Proteome of human RMG1 ovarian clear cell carcinoma cells with intact ARID1A [1-423 of 2538]

RMG1 is a cell line derived from a human ovarian clear cell carcinoma. These are the parental cells, which keep a functional ARID1A gene, and they serve as the reference for CRISPR-Cas9 ARID1A knockout clones made from the same line. ARID1A is a subunit of the SWI/SNF chromatin-remodelling complex and is frequently inactivated in this tumour type. Whole cells were lysed in urea buffer for global protein measurement.

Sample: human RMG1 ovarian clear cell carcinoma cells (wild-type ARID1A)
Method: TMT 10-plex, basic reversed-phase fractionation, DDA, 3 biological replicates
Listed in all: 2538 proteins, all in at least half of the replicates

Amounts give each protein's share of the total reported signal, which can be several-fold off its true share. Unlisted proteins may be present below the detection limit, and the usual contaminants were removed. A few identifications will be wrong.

Symbol	Name	Share (%)
ACTB/ACTG2/ACTA1/…	Actin, cytoplasmic 1	1.3
ANXA4	Annexin A4	0.96
HSP90AB1	Heat shock protein HSP 90-beta	0.91
GAPDH	Glyceraldehyde-3-phosphate dehydrogenase	0.72
HSP90B1	Endoplasmin	0.68
PLEC	Plectin	0.67
KRT19	Keratin, type I cytoskeletal 19	0.67
ANXA2/ANXA2P2	Annexin A2	0.65
EEF1A1P5/EEF1A1	Putative elongation factor 1-alpha-like 3	0.65
TUBB4B/TUBB4A/TUBB8	Tubulin beta-4B chain	0.63
KRT7	Keratin, type II cytoskeletal 7	0.61
EZR	Ezrin	0.59
LDHA	L-lactate dehydrogenase A chain	0.58
ACTN4	Alpha-actinin-4	0.58
HSPD1	60 kDa heat shock protein, mitochondrial	0.55
HSPA5	Endoplasmic reticulum chaperone BiP	0.55
PKM	Pyruvate kinase PKM	0.53
P4HB	Protein disulfide-isomerase	0.53
PDIA3	Protein disulfide-isomerase A3	0.53
FLNA	Filamin-A	0.52
KRT18	Keratin, type I cytoskeletal 18	0.52
MYH9	Myosin-9	0.51
FASN	Fatty acid synthase	0.5
MYOF	Myoferlin	0.5
NCL	Nucleolin	0.49
KRT8	Keratin, type II cytoskeletal 8	0.49
HSPA9	Stress-70 protein, mitochondrial	0.47
AHNAK	Neuroblast differentiation-associated protein AHNAK	0.46
HSPA8	Heat shock cognate 71 kDa protein	0.46
HNRNPA2B1	Heterogeneous nuclear ribonucleoproteins A2/B1	0.44
NPM1	Nucleophosmin	0.44
ALDOA	Fructose-bisphosphate aldolase A	0.44
LRPPRC	Leucine-rich PPR motif-containing protein, mitochondrial	0.43
TKT	Transketolase	0.43
H2BC13/H2BC15/H2BC9/…	Histone H2B type 1-L	0.42
MSN	Moesin	0.42
PPIA	Peptidyl-prolyl cis-trans isomerase A	0.41
PRDX1	Peroxiredoxin-1	0.4
H2AX	Histone H2AX	0.39
HNRNPM	Heterogeneous nuclear ribonucleoprotein M	0.38
EEF2	Elongation factor 2	0.37
ENO1	Alpha-enolase	0.37
HSPE1	10 kDa heat shock protein, mitochondrial	0.36
HNRNPC	Heterogeneous nuclear ribonucleoproteins C1/C2	0.36
SLC25A5	ADP/ATP translocase 2	0.35
GPI	Glucose-6-phosphate isomerase	0.35
SOD2	Superoxide dismutase [Mn], mitochondrial	0.34
CLTC	Clathrin heavy chain 1	0.34
SFPQ	Splicing factor, proline- and glutamine-rich	0.32
VDAC1	Non-selective voltage-gated ion channel VDAC1	0.32
VCP	Transitional endoplasmic reticulum ATPase	0.32
ATP5F1A	ATP synthase F(1) complex subunit alpha, mitochondrial	0.32
PDIA6	Protein disulfide-isomerase A6	0.32
HNRNPK	Heterogeneous nuclear ribonucleoprotein K	0.3
CCT3	T-complex protein 1 subunit gamma	0.3
HSP90AA1	Heat shock protein HSP 90-alpha	0.29
PGK1	Phosphoglycerate kinase 1	0.28
PRKDC	DNA-dependent protein kinase catalytic subunit	0.28
PSAP	Prosaposin	0.28
NNMT	Nicotinamide N-methyltransferase	0.28
TUBA1B	Tubulin alpha-1B chain	0.26
CCT8	T-complex protein 1 subunit theta	0.26
STIP1	Stress-induced-phosphoprotein 1	0.26
ERP29	Endoplasmic reticulum resident protein 29	0.26
NME2/NME2P1	Nucleoside diphosphate kinase B	0.25
DYNC1H1	Cytoplasmic dynein 1 heavy chain 1	0.25
H4C1	Histone H4	0.24
LMNA	Prelamin-A/C	0.24
RPS3	Small ribosomal subunit protein uS3	0.24
H3-3A	Histone H3.3	0.24
HNRNPU	Heterogeneous nuclear ribonucleoprotein U	0.24
MTHFD1	C-1-tetrahydrofolate synthase, cytoplasmic	0.24
G6PD	Glucose-6-phosphate 1-dehydrogenase	0.23
PDIA4	Protein disulfide-isomerase A4	0.23
TPI1	Triosephosphate isomerase	0.23
PPIB	Peptidyl-prolyl cis-trans isomerase B	0.23
FN1	Fibronectin	0.23
ACSL1	Long-chain-fatty-acid--CoA ligase 1	0.23
RBMX	RNA-binding motif protein, X chromosome	0.23
CALR	Calreticulin	0.23
TRIM28	Transcription intermediary factor 1-beta	0.23
NONO	Non-POU domain-containing octamer-binding protein	0.23
IMMT	MICOS complex subunit MIC60	0.22
ATP1A1	Sodium/potassium-transporting ATPase subunit alpha-1	0.22
RPS3A	Small ribosomal subunit protein eS1	0.22
MDH1	Malate dehydrogenase, cytoplasmic	0.21
CALM3/CALM2/CALM1	Calmodulin-3	0.21
ACLY	ATP-citrate synthase	0.21
ATP5F1B	ATP synthase F(1) complex subunit beta, mitochondrial	0.21
DHX9	ATP-dependent RNA helicase A	0.2
LDHB	L-lactate dehydrogenase B chain	0.2
NPEPPS	Puromycin-sensitive aminopeptidase	0.2
RAB1A	Ras-related protein Rab-1A	0.2
VCL	Vinculin	0.2
H1-5	Histone H1.5	0.2
SLC25A3	Solute carrier family 25 member 3	0.19
RPL6	Large ribosomal subunit protein eL6	0.19
ANXA5	Annexin A5	0.19
MATR3	Matrin-3	0.19
MYL6	Myosin light polypeptide 6	0.19
CCT2	T-complex protein 1 subunit beta	0.19
ATP2A2	Sarcoplasmic/endoplasmic reticulum calcium ATPase 2	0.19
CCT6A	T-complex protein 1 subunit zeta	0.18
DDX17	Probable ATP-dependent RNA helicase DDX17	0.18
TUFM	Elongation factor Tu, mitochondrial	0.18
RPN1	Dolichyl-diphosphooligosaccharide--protein glycosyltransferase subunit 1	0.18
UGDH	UDP-glucose 6-dehydrogenase	0.17
PHB2	Prohibitin-2	0.17
BCAP31	B-cell receptor-associated protein 31	0.17
RPL13	Large ribosomal subunit protein eL13	0.17
WDR1	WD repeat-containing protein 1	0.17
SPTAN1	Spectrin alpha chain, non-erythrocytic 1	0.17
KHSRP	Far upstream element-binding protein 2	0.17
HNRNPA3	Heterogeneous nuclear ribonucleoprotein A3	0.17
HYOU1	Hypoxia up-regulated protein 1	0.17
RPL4	Large ribosomal subunit protein uL4	0.16
EIF4A1	Eukaryotic initiation factor 4A-I	0.16
TALDO1	Transaldolase	0.16
RPS19	Small ribosomal subunit protein eS19	0.16
HADHA	Trifunctional enzyme subunit alpha, mitochondrial	0.16
MDH2	Malate dehydrogenase, mitochondrial	0.16
S100A6	Protein S100-A6	0.16
CANX	Calnexin	0.16
PCBP1	Poly(rC)-binding protein 1	0.16
RAN	GTP-binding nuclear protein Ran	0.15
AARS1	Alanine--tRNA ligase, cytoplasmic	0.15
TXNDC5	Thioredoxin domain-containing protein 5	0.15
SHMT2	Serine hydroxymethyltransferase, mitochondrial	0.15
LRRC59	Leucine-rich repeat-containing protein 59	0.15
CCT4	T-complex protein 1 subunit delta	0.15
GCN1	Stalled ribosome sensor GCN1	0.15
RACK1	Small ribosomal subunit protein RACK1	0.15
PPA1	Inorganic pyrophosphatase	0.15
RPS13	Small ribosomal subunit protein uS15	0.15
GLUD1/GLUD2	Glutamate dehydrogenase 1, mitochondrial	0.15
PA2G4	Proliferation-associated protein 2G4	0.15
PRDX2	Peroxiredoxin-2	0.15
ITGB1	Integrin beta-1	0.15
CAP1	Adenylyl cyclase-associated protein 1	0.14
RPS9	Small ribosomal subunit protein uS4	0.14
RPL3	Large ribosomal subunit protein uL3	0.14
VDAC2	Non-selective voltage-gated ion channel VDAC2	0.14
CFL1	Cofilin-1	0.14
RPS2	Small ribosomal subunit protein uS5	0.14
ILF3	Interleukin enhancer-binding factor 3	0.14
LIMA1	LIM domain and actin-binding protein 1	0.14
EPRS1	Bifunctional glutamate/proline--tRNA ligase	0.14
CCT7	T-complex protein 1 subunit eta	0.14
S100A11	Protein S100-A11	0.14
CTSD	Cathepsin D	0.14
YARS1	Tyrosine--tRNA ligase, cytoplasmic	0.14
NOLC1	Nucleolar and coiled-body phosphoprotein 1	0.14
CLIC1	Chloride intracellular channel protein 1	0.13
TARS1	Threonine--tRNA ligase 1, cytoplasmic	0.13
AKR1B1	Aldo-keto reductase family 1 member B1	0.13
RPS25	Small ribosomal subunit protein eS25	0.13
EEF1G	Elongation factor 1-gamma	0.13
RPL8	Large ribosomal subunit protein uL2	0.13
LAP3	Cytosol aminopeptidase	0.13
EEF1D	Elongation factor 1-delta	0.13
ANXA3	Annexin A3	0.13
HNRNPR	Heterogeneous nuclear ribonucleoprotein R	0.13
SRSF3	Serine/arginine-rich splicing factor 3	0.13
RPS16	Small ribosomal subunit protein uS9	0.13
PGAM1/PGAM2	Phosphoglycerate mutase 1	0.13
RBM14	RNA-binding protein 14	0.13
TCOF1	Treacle protein	0.13
ALDH18A1	Delta-1-pyrroline-5-carboxylate synthase	0.12
DARS1	Aspartate--tRNA ligase, cytoplasmic	0.12
ITGA3	Integrin alpha-3	0.12
RRBP1	Ribosome-binding protein 1	0.12
ACAT1	Acetyl-CoA acetyltransferase, mitochondrial	0.12
HSPA4	Heat shock 70 kDa protein 4	0.12
RPS5	Small ribosomal subunit protein uS7	0.12
PHGDH	D-3-phosphoglycerate dehydrogenase	0.12
RAB6A/RAB6B	Ras-related protein Rab-6A	0.12
MACROH2A1	Core histone macro-H2A.1	0.12
GANAB	Neutral alpha-glucosidase AB	0.12
CNDP2	Cytosolic non-specific dipeptidase	0.12
KPNB1	Importin subunit beta-1	0.12
LMNB1	Lamin-B1	0.12
CAT	Catalase	0.12
RPS4X/RPS4Y2	Small ribosomal subunit protein eS4, X isoform	0.12
SRSF1	Serine/arginine-rich splicing factor 1	0.12
SPTBN1	Spectrin beta chain, non-erythrocytic 1	0.12
RPL28	Large ribosomal subunit protein eL28	0.12
LMNB2	Lamin-B2	0.12
PRDX3	Thioredoxin-dependent peroxide reductase, mitochondrial	0.12
MYL12A/MYL12B/MYL9	Myosin regulatory light chain 12A	0.12
DDX5	Probable ATP-dependent RNA helicase DDX5	0.11
LASP1	LIM and SH3 domain protein 1	0.11
H1-4	Histone H1.4	0.11
FLNB	Filamin-B	0.11
RAB11B/RAB11A	Ras-related protein Rab-11B	0.11
SF3B3	Splicing factor 3B subunit 3	0.11
TXNDC12	Thioredoxin domain-containing protein 12	0.11
AHCY	Adenosylhomocysteinase	0.11
TAGLN2	Transgelin-2	0.11
PFKP	ATP-dependent 6-phosphofructokinase, platelet type	0.11
CCT5	T-complex protein 1 subunit epsilon	0.11
PGM1	Phosphoglucomutase-1	0.11
RPS11	Small ribosomal subunit protein uS17	0.11
COPA	Coatomer subunit alpha	0.11
SNRNP200	U5 small nuclear ribonucleoprotein 200 kDa helicase	0.11
FH	Fumarate hydratase, mitochondrial	0.11
DDX54	ATP-dependent RNA helicase DDX54	0.11
SND1	Staphylococcal nuclease domain-containing protein 1	0.11
SUCLA2	Succinate--CoA ligase [ADP-forming] subunit beta, mitochondrial	0.11
PRDX6	Peroxiredoxin-6	0.1
PRXL2A	Peroxiredoxin-like 2A	0.1
THRAP3	Thyroid hormone receptor-associated protein 3	0.1
HM13	Signal peptide peptidase	0.1
CNP	2',3'-cyclic-nucleotide 3'-phosphodiesterase	0.1
EIF3A	Eukaryotic translation initiation factor 3 subunit A	0.1
SLC3A2	Amino acid transporter heavy chain SLC3A2	0.1
GSTO1	Glutathione S-transferase omega-1	0.1
RPL7	Large ribosomal subunit protein uL30	0.1
RPS18	Small ribosomal subunit protein uS13	0.1
RPL23	Large ribosomal subunit protein uL14	0.1
TCP1	T-complex protein 1 subunit alpha	0.1
ECH1	Delta(3,5)-Delta(2,4)-dienoyl-CoA isomerase, mitochondrial	0.099
GOT2	Aspartate aminotransferase, mitochondrial	0.099
PHB1	Prohibitin 1	0.098
RPL7A	Large ribosomal subunit protein eL8	0.098
PSMA5	Proteasome subunit alpha type-5	0.098
PARK7	Parkinson disease protein 7	0.097
RUVBL2	RuvB-like 2	0.097
VDAC3	Non-selective voltage-gated ion channel VDAC3	0.097
PRKCSH	Glucosidase 2 subunit beta	0.097
CD63	CD63 antigen	0.097
AK2	Adenylate kinase 2, mitochondrial	0.096
PPP2R1A	Serine/threonine-protein phosphatase 2A 65 kDa regulatory subunit A alpha isoform	0.096
MOGS	Mannosyl-oligosaccharide glucosidase	0.096
PLIN3	Perilipin-3	0.095
YWHAE	14-3-3 protein epsilon	0.095
UBA2	SUMO-activating enzyme subunit 2	0.094
ERMP1	Endoplasmic reticulum metallopeptidase 1	0.093
RPL27A	Large ribosomal subunit protein uL15	0.093
JPT2	Jupiter microtubule associated homolog 2	0.093
HK1	Hexokinase-1	0.092
HADHB	Trifunctional enzyme subunit beta, mitochondrial	0.091
TRAP1	Heat shock protein 75 kDa, mitochondrial	0.091
UBA1	Ubiquitin-like modifier-activating enzyme 1	0.091
TBCA	Tubulin-specific chaperone A	0.091
HSD17B4	Peroxisomal multifunctional enzyme type 2	0.091
GART	Trifunctional purine biosynthetic protein adenosine-3	0.091
HNRNPA0	Heterogeneous nuclear ribonucleoprotein A0	0.09
GDI2	Rab GDP dissociation inhibitor beta	0.089
RPL11	Large ribosomal subunit protein uL5	0.089
TLN1	Talin-1	0.089
LAMC1	Laminin subunit gamma-1	0.089
ANXA1	Annexin A1	0.089
HSD17B10	3-hydroxyacyl-CoA dehydrogenase type-2	0.088
RNH1	Ribonuclease inhibitor	0.088
GLO1	Lactoylglutathione lyase	0.088
TFRC	Transferrin receptor protein 1	0.088
DDX27	Probable ATP-dependent RNA helicase DDX27	0.086
ACSL5	Long-chain-fatty-acid--CoA ligase 5	0.086
GLS	Glutaminase kidney isoform, mitochondrial	0.086
CLTA	Clathrin light chain A	0.085
CSE1L	Exportin-2	0.085
SRSF6	Serine/arginine-rich splicing factor 6	0.085
FUBP1	Far upstream element-binding protein 1	0.084
DNM2	Dynamin-2	0.084
EEF1B2	Elongation factor 1-beta	0.084
HSPA1B/HSPA1A	Heat shock 70 kDa protein 1B	0.083
RPSA2/RPSA	Small ribosomal subunit protein uS2B	0.083
NUP210	Nuclear pore membrane glycoprotein 210	0.083
TUBB/TUBB8B	Tubulin beta chain	0.083
HNRNPL	Heterogeneous nuclear ribonucleoprotein L	0.083
COPB2	Coatomer subunit beta'	0.082
TPR	Nucleoprotein TPR	0.082
RAB7A	Ras-related protein Rab-7a	0.082
PYGL	Glycogen phosphorylase, liver form	0.082
ACOT1/ACOT2/ACOT6	Acyl-coenzyme A thioesterase 1	0.082
ERP44	Endoplasmic reticulum resident protein 44	0.082
HMGA1	High mobility group protein HMG-I/HMG-Y	0.081
CA2	Carbonic anhydrase 2	0.081
GFPT1	Glutamine--fructose-6-phosphate aminotransferase [isomerizing] 1	0.081
PAICS	Bifunctional phosphoribosylaminoimidazole carboxylase/phosphoribosylaminoimidazole succinocarboxamide synthetase	0.081
APOL2	Apolipoprotein L2	0.08
ITGAV	Integrin alpha-V	0.08
EGFR	Epidermal growth factor receptor	0.08
DDX3X/DDX3Y	ATP-dependent RNA helicase DDX3X	0.079
PARP1	Poly [ADP-ribose] polymerase 1	0.079
ARCN1	Coatomer subunit delta	0.079
STT3A	Dolichyl-diphosphooligosaccharide--protein glycosyltransferase subunit STT3A	0.078
ETHE1	Persulfide dioxygenase ETHE1, mitochondrial	0.078
RPL15	Large ribosomal subunit protein eL15	0.078
PSMA3	Proteasome subunit alpha type-3	0.078
RPL35A	Large ribosomal subunit protein eL33	0.077
UBE2V1	Ubiquitin-conjugating enzyme E2 variant 1	0.077
HOGA1	4-hydroxy-2-oxoglutarate aldolase, mitochondrial	0.077
AK4	Adenylate kinase 4, mitochondrial	0.077
SNX2	Sorting nexin-2	0.077
PSMD3	26S proteasome non-ATPase regulatory subunit 3	0.076
XRCC6	X-ray repair cross-complementing protein 6	0.076
LAMB3	Laminin subunit beta-3	0.075
PTGES3	Prostaglandin E synthase 3	0.075
ACACA	Acetyl-CoA carboxylase 1	0.075
PGD	6-phosphogluconate dehydrogenase, decarboxylating	0.075
RPL19	Large ribosomal subunit protein eL19	0.075
RPL23A	Large ribosomal subunit protein uL23	0.074
HSPH1	Heat shock protein 105 kDa	0.074
CSTF2	Cleavage stimulation factor subunit 2	0.074
PABPC1/PABPC3	Polyadenylate-binding protein 1	0.074
BCLAF1	Bcl-2-associated transcription factor 1	0.074
TMX1	Thioredoxin-related transmembrane protein 1	0.073
UGP2	UTP--glucose-1-phosphate uridylyltransferase	0.073
ALDH2	Aldehyde dehydrogenase, mitochondrial	0.073
ALDH1A3	Retinaldehyde dehydrogenase 3	0.073
CAPN1	Calpain-1 catalytic subunit	0.073
PSMB1	Proteasome subunit beta type-1	0.072
RPL5	Large ribosomal subunit protein uL18	0.072
XRCC5	X-ray repair cross-complementing protein 5	0.072
RPL26/RPL26L1	Large ribosomal subunit protein uL24	0.072
DPYSL5	Dihydropyrimidinase-related protein 5	0.072
RPS21	Small ribosomal subunit protein eS21	0.072
ARPC4	Actin-related protein 2/3 complex subunit 4	0.072
PCBP2/PCBP3	Poly(rC)-binding protein 2	0.072
TOMM70	Mitochondrial import receptor subunit TOM70	0.072
MARS1	Methionine--tRNA ligase, cytoplasmic	0.072
CHCHD3	MICOS complex subunit MIC19	0.071
RPL32	Large ribosomal subunit protein eL32	0.071
EIF4G1	Eukaryotic translation initiation factor 4 gamma 1	0.071
YWHAZ	14-3-3 protein zeta/delta	0.071
RAB10	Ras-related protein Rab-10	0.071
CMBL	Carboxymethylenebutenolidase homolog	0.07
TOP2A	DNA topoisomerase 2-alpha	0.07
NOP56	Nucleolar protein 56	0.07
ADH5	Alcohol dehydrogenase class-3	0.07
STMN1	Stathmin	0.07
PSAT1	Phosphoserine aminotransferase	0.07
EIF4A3	Eukaryotic initiation factor 4A-III	0.069
DLST	Dihydrolipoyllysine-residue succinyltransferase component of 2-oxoglutarate dehydrogenase complex, mitochondrial	0.069
EIF2S1	Eukaryotic translation initiation factor 2 subunit 1	0.069
PSMC1	26S proteasome regulatory subunit 4	0.069
RCN1	Reticulocalbin-1	0.069
SOD1	Superoxide dismutase [Cu-Zn]	0.069
VCAN	Versican core protein	0.068
TOP1	DNA topoisomerase 1	0.068
UFL1	E3 UFM1-protein ligase 1	0.068
DDX21	Nucleolar RNA helicase 2	0.068
RPL24	Large ribosomal subunit protein eL24	0.068
EEF1A2	Elongation factor 1-alpha 2	0.067
MTCH2	Mitochondrial carrier homolog 2	0.067
SQOR	Sulfide:quinone oxidoreductase, mitochondrial	0.067
CHMP4B	Charged multivesicular body protein 4b	0.067
GRPEL1	GrpE protein homolog 1, mitochondrial	0.067
IDH2	Isocitrate dehydrogenase [NADP], mitochondrial	0.067
RPL10/RPL10L	Large ribosomal subunit protein uL16	0.066
RPL18	Large ribosomal subunit protein eL18	0.066
ATP5IF1	ATPase inhibitor, mitochondrial	0.066
RANGAP1	Ran GTPase-activating protein 1	0.066
COX5A	Cytochrome c oxidase subunit 5A, mitochondrial	0.066
TXN	Thioredoxin	0.066
ACADM	Medium-chain specific acyl-CoA dehydrogenase, mitochondrial	0.066
RPS7	Small ribosomal subunit protein eS7	0.065
RPLP0/RPLP0P6	Large ribosomal subunit protein uL10	0.065
PDCD11	Protein RRP5 homolog	0.065
HNRNPA1/HNRNPA1L2	Heterogeneous nuclear ribonucleoprotein A1	0.065
PITRM1	Presequence protease, mitochondrial	0.065
RPS14	Small ribosomal subunit protein uS11	0.065
NASP	Nuclear autoantigenic sperm protein	0.065
PSMC2	26S proteasome regulatory subunit 7	0.064
LONP1	Lon protease homolog, mitochondrial	0.064
ITGB3	Integrin beta-3	0.064
PRPF8	Pre-mRNA-processing-splicing factor 8	0.064
DHX15	ATP-dependent RNA helicase DHX15	0.063
PSMA4	Proteasome subunit alpha type-4	0.063
F11R	Junctional adhesion molecule A	0.063
CRYZ	Quinone oxidoreductase	0.063
PGAM5	Serine/threonine-protein phosphatase PGAM5, mitochondrial	0.063
CAPZA2	F-actin-capping protein subunit alpha-2	0.063
MT2A/MT1G	Metallothionein-2	0.063
UBE2N/UBE2NL	Ubiquitin-conjugating enzyme E2 N	0.063
CKAP4	Cytoskeleton-associated protein 4	0.063
PSMB7	Proteasome subunit beta type-7	0.063
DHCR24	Delta(24)-sterol reductase	0.063
DKC1	H/ACA ribonucleoprotein complex subunit DKC1	0.062
CAD	Multifunctional protein CAD	0.062
PSMD2	26S proteasome non-ATPase regulatory subunit 2	0.062
MBOAT7	Membrane-bound acylglycerophosphatidylinositol O-acyltransferase MBOAT7	0.061
UGGT1	UDP-glucose:glycoprotein glucosyltransferase 1	0.061
SNU13	NHP2-like protein 1	0.061
RSL1D1	Ribosomal L1 domain-containing protein 1	0.061
PDCD6IP	Programmed cell death 6-interacting protein	0.061
COPG1	Coatomer subunit gamma-1	0.061
PSMB6	Proteasome subunit beta type-6	0.061
NOP2	28S rRNA (cytosine(4447)-C(5))-methyltransferase	0.06
SRRM2	Serine/arginine repetitive matrix protein 2	0.06
HADH	Hydroxyacyl-coenzyme A dehydrogenase, mitochondrial	0.06
PTBP1	Polypyrimidine tract-binding protein 1	0.06
EIF2S3/EIF2S3B	Eukaryotic translation initiation factor 2 subunit 3	0.06
RPS15A	Small ribosomal subunit protein uS8	0.06
AGPS	Alkyldihydroxyacetonephosphate synthase, peroxisomal	0.06
CLIC4	Chloride intracellular channel protein 4	0.059
SNRNP70	U1 small nuclear ribonucleoprotein 70 kDa	0.059
NUMA1	Nuclear mitotic apparatus protein 1	0.059
DNAJC7	DnaJ homolog subfamily C member 7	0.059
RPL30	Large ribosomal subunit protein eL30	0.059
ATP6V1A	V-type proton ATPase catalytic subunit A	0.059
CP	Ceruloplasmin	0.059
RPL34	Large ribosomal subunit protein eL34	0.059
RRP12	RRP12-like protein	0.059
ATIC	Bifunctional purine biosynthesis protein ATIC	0.058
ATP2B1/ATP2B2	Plasma membrane calcium-transporting ATPase 1	0.058
ACY1	Aminoacylase-1	0.058
CTNNA1	Catenin alpha-1	0.058
HSPG2	Basement membrane-specific heparan sulfate proteoglycan core protein	0.058
PSMC5	26S proteasome regulatory subunit 8	0.058
KTN1	Kinectin	0.058
SF3B1	Splicing factor 3B subunit 1	0.057
PNPT1	Polyribonucleotide nucleotidyltransferase 1, mitochondrial	0.057
TPM2	Tropomyosin beta chain	0.057
HNRNPH3	Heterogeneous nuclear ribonucleoprotein H3	0.057
GSR	Glutathione reductase, mitochondrial	0.057
KIF5B	Kinesin-1 heavy chain	0.056
DDOST	Dolichyl-diphosphooligosaccharide--protein glycosyltransferase 48 kDa subunit	0.056
DDB1	DNA damage-binding protein 1	0.056
MACF1	Microtubule-actin cross-linking factor 1, isoforms 1/2/3/4/5	0.056
GARS1	Glycine--tRNA ligase	0.056
ALDH7A1	Alpha-aminoadipic semialdehyde dehydrogenase	0.056

Annexin A4 ranks just below actin, which fits its known high expression in clear cell carcinomas of the ovary. The simple-epithelial keratins 7, 8, 18 and 19 are also among the most abundant proteins, as expected for a carcinoma of epithelial origin.